MLC1 – Mlc1p in Candida albicans

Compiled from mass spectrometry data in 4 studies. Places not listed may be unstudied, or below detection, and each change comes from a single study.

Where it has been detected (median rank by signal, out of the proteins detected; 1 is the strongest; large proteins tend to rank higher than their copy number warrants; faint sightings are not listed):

cultured cells; no. 330 of 3600 (3 studies, 300 to 440)
bone marrow-derived macrophages (Mus musculus with Candida albicans); no. 2300 of 9300 (1 study)

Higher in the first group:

YNB-NAG vs YNB minimal medium, in Candida albicans SC5314 cells: 2× (n=4)